**Mitogen-activated protein kinase kinase 4 (MAP2K4) in Gallus gallus**

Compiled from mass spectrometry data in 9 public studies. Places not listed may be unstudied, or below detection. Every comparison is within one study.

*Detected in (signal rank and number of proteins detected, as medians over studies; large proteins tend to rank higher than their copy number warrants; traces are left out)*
- midbrain — no. 1200 of 5800 (1 study)
- chondrogenic micromass culture — no. 1500 of 5900 (1 study)
- brain — no. 1600 of 6300 (1 study)
- DT40 cells — no. 2500 of 5100 (2 studies, 2400 to 2700)
- liver — no. 2900 of 5300 (1 study)
- bursa of Fabricius (Gallus gallus with Reticuloendotheliosis virus) — no. 3300 of 5600 (1 study)

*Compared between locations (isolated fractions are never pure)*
- Gallus gallus embryo cells | migrasomes (collagen) vs cell body | 1.4-fold lower (n=3)
- Gallus gallus embryo cells | migrasomes (trypsin) vs cell body | 1.4-fold lower (n=2)

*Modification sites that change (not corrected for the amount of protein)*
- S107 phosphorylation (A0A1D5NVP0): chicken embryos (blastoderm) | cold storage at 16 °C for 1 day vs fresh | 1.8-fold higher (n=3)
- S107 phosphorylation (A0A1D5NVP0): chicken embryos (blastoderm) | diapause (cold storage at 16 °C for about a week) vs fresh | 1.3-fold higher (n=3)
- S107 phosphorylation (A0A1D5NVP0): chicken embryos (blastoderm) | 4 h incubation at 37.8 °C vs diapause | 1.5-fold lower (n=3)